## SLC1A2 (Amino acid transporter), Macaca mulatta [F6QBZ7]

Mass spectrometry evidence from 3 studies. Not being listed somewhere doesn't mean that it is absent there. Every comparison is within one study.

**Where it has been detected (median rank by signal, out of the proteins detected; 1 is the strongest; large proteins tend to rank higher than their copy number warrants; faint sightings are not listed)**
- supramarginal gyrus	no. 52 of 6200 (1 study)
- superior temporal gyrus	no. 67 of 6000 (1 study)
- frontal pole	no. 76 of 6000 (1 study)
- hippocampus	no. 80 of 5800 (1 study)
- dorsolateral prefrontal cortex	no. 57 of 1100 (1 study)
- hypothalamus	no. 140 of 6100 (1 study)
- primary visual cortex	no. 64 of 1200 (1 study)
- entorhinal cortex	no. 81 of 1300 (1 study)

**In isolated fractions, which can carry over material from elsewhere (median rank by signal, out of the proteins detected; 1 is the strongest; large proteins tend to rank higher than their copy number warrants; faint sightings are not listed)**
- prefrontal cortex, heat-stable fraction	no. 240 of 1200 (1 study)